**Proteins labelled near total alpha-synuclein in formalin-fixed brain sections from human synucleinopathy cases**

Brain sections from people with Parkinson's disease or dementia with Lewy bodies were stained with an antibody against total alpha-synuclein. A peroxidase-driven biotin-tyramide reaction then tagged proteins near the bound antibody, and the tagged proteins were captured on streptavidin beads and identified by mass spectrometry. Sections processed the same way without the primary antibody measure background labelling. Alpha-synuclein is an abundant presynaptic protein whose misfolded aggregates make up Lewy pathology.

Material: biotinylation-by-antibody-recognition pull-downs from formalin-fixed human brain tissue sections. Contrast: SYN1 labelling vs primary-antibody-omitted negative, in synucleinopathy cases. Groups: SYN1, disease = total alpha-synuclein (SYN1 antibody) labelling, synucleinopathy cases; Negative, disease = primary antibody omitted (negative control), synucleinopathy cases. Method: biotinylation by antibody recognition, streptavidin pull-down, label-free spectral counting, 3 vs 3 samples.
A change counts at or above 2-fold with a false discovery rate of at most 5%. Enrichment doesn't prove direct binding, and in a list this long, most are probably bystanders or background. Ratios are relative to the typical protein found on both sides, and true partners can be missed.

Of 531 proteins compared, 103 were enriched.

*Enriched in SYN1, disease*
Id,Name,Fold
22748667,sodium/potassium-transporting ATPase subunit alpha-3 isoform 1,80×
14249342,alpha-internexin,44×
4758012,clathrin heavy chain 1 isoform 1,42×
32189392,peroxiredoxin-2,35×
4507729,tubulin beta-2A chain isoform 1,35×
10567816,guanine nucleotide-binding protein G(o) subunit alpha isoform a,30×
105990539,neurofilament light polypeptide,29×
193794814,fructose-bisphosphate aldolase A isoform 1,28×
4885063,fructose-bisphosphate aldolase C,21×
308818195,dihydropyrimidinase-related protein 2 isoform 1,17×
19913424,V-type proton ATPase catalytic subunit A,16×
4502277,sodium/potassium-transporting ATPase subunit beta-1,14×
570359601,dynamin-1 isoform 4,13×
188035924,alpha-aminoadipic semialdehyde dehydrogenase isoform 1 precursor,13×
1049480198,glucose-6-phosphate isomerase isoform 2,13×
157738649,neurofilament medium polypeptide isoform 1,13×
33350932,cytoplasmic dynein 1 heavy chain 1,13×
21361091,ubiquitin carboxyl-terminal hydrolase isozyme L1,11×
4505185,macrophage migration inhibitory factor,10×
50592996,tubulin beta-3 chain isoform 1,10×
1034590986,pyruvate kinase PKM isoform X5,8.3×
226529917,triosephosphate isomerase isoform 2,5.9×
1034560856,hyaluronan and proteoglycan link protein 2 isoform X1,4.1×
1370470616,glial fibrillary acidic protein isoform X1,3.6×

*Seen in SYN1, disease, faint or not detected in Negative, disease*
Id,Protein name,Replicates detected
17986283,tubulin alpha-1A chain isoform 1,3/3
1393169562,"spectrin alpha chain, non-erythrocytic 1 isoform 4",3/3
5729877,heat shock cognate 71 kDa protein isoform 1,3/3
1034616135,"spectrin beta chain, non-erythrocytic 1 isoform X1",3/3
4503971,rab GDP dissociation inhibitor alpha,3/3
5803011,gamma-enolase,3/3
1016841067,hexokinase-1 isoform HKI-ta/tb,3/3
4505763,phosphoglycerate kinase 1,3/3
153945728,microtubule-associated protein 1B isoform 1,3/3
1034640995,alpha-synuclein isoform X2,3/3
1034639519,ankyrin-2 isoform X4,3/3
187607300,versican core protein isoform 2 precursor,3/3
27764867,synaptophysin,3/3
4503051,dihydropyrimidinase-related protein 1 isoform 2,3/3
1034593472,syntaxin-1B isoform X1,3/3
312283701,"malate dehydrogenase, cytoplasmic isoform 2",3/3
1395168531,calcium/calmodulin-dependent protein kinase type II subunit alpha isoform 1,3/3
1034557820,guanine nucleotide-binding protein G(I)/G(S)/G(T) subunit beta-1 isoform X1,3/3
291575128,L-lactate dehydrogenase B chain isoform LDHB,3/3
1774959488,ketimine reductase mu-crystallin,3/3
4502271,sodium/potassium-transporting ATPase subunit alpha-2 precursor,3/3
208973246,dihydropteridine reductase isoform 1,3/3
1034614002,microtubule-associated protein 2 isoform X1,3/3
1034556804,neurofascin isoform X6,3/3
56788381,myelin-oligodendrocyte glycoprotein isoform alpha1 precursor,3/3
28373117,contactin-1 isoform 1 precursor,3/3
4506931,endophilin-A1,3/3
1387845389,beta-synuclein isoform 1,3/3
1034588377,alpha-actinin-1 isoform X1,3/3
4505621,phosphatidylethanolamine-binding protein 1,3/3
9845509,ras-related C3 botulinum toxin substrate 1 isoform Rac1b,3/3
4502317,V-type proton ATPase subunit E 1 isoform a,3/3
95147555,microtubule-associated protein 1A,3/3
24308229,protein kinase C and casein kinase substrate in neurons protein 1,3/3
178557736,microtubule-associated protein tau isoform 5,3/3
56682959,ferritin heavy chain,3/3
1034560948,brevican core protein isoform X1,3/3
183227678,Parkinson disease protein 7,3/3
1034601759,contactin-associated protein 1 isoform X1,3/3
205277463,transketolase isoform 1,3/3
6631112,synaptogyrin-3,3/3
24307949,neurochondrin isoform 1,3/3
1018443176,synaptosomal-associated protein 25 isoform SNAP25B,3/3
44917606,beta-soluble NSF attachment protein isoform b,3/3
30795231,brain acid soluble protein 1,3/3
4503379,dihydropyrimidinase-related protein 3 isoform 2,3/3
156564401,vesicle-fusing ATPase,3/3
158937236,puromycin-sensitive aminopeptidase isoform 1,3/3
7019519,proSAAS preproprotein,3/3
1034563401,immunoglobulin superfamily member 8 isoform X1,3/3
4504067,"aspartate aminotransferase, cytoplasmic",3/3
32528282,cytosolic acyl coenzyme A thioester hydrolase isoform hBACHb,3/3
10092677,chronophin,3/3
4506367,ras-related protein Rab-3A,3/3
1034591739,tropomyosin alpha-1 chain isoform X11,3/3
22035696,synaptogyrin-1 isoform 1a,3/3
1238280250,transitional endoplasmic reticulum ATPase isoform 2,3/3
1034675091,ubiquitin-like modifier-activating enzyme 1 isoform X1,3/3
1034579742,plasma membrane calcium-transporting ATPase 1 isoform X3,3/3
1034638314,alpha-adducin isoform X2,3/3
1034603636,band 4.1-like protein 3 isoform X2,3/3
4507115,fascin,3/3
1040735432,synaptic vesicle glycoprotein 2A isoform 1,3/3
13435353,neural cell adhesion molecule L1 isoform 2 precursor,3/3
58331274,septin-5 isoform 2,3/3
1034656718,syntaxin-1A isoform X1,3/3
14149619,neuronal membrane glycoprotein M6-a isoform 1,3/3
1034627684,synaptojanin-1 isoform X1,3/3
61744477,4F2 cell-surface antigen heavy chain isoform b,3/3
20986531,mitogen-activated protein kinase 1,3/3
1034565962,dihydropyrimidinase-related protein 4 isoform X1,3/3
47717100,V-type proton ATPase subunit H isoform 2,3/3
1034575705,ras-related protein Rab-1B isoform X1,3/3
1034561503,tenascin-R isoform X1,3/3
1034583718,heat shock protein 105 kDa isoform X3,3/3
543583773,guanine nucleotide-binding protein G(i) subunit alpha-2 isoform 3,3/3
209447070,synaptotagmin-1 isoform 1,3/3
1034671980,guanine deaminase isoform X1,3/3
15812198,F-box only protein 2,3/3

Alpha-synuclein and synaptophysin are found only with the antibody, and dynamin-1 and clathrin heavy chain are strongly enriched, which fits its presynaptic location. Most other enriched proteins are abundant neuronal cytoskeletal and glycolytic proteins such as neurofilaments, tubulins, spectrins and aldolases. Because labelling spreads by diffusion, the list reflects the neighbourhood of synuclein rather than direct binding partners, and total synuclein labelling includes normal synapses as well as Lewy pathology.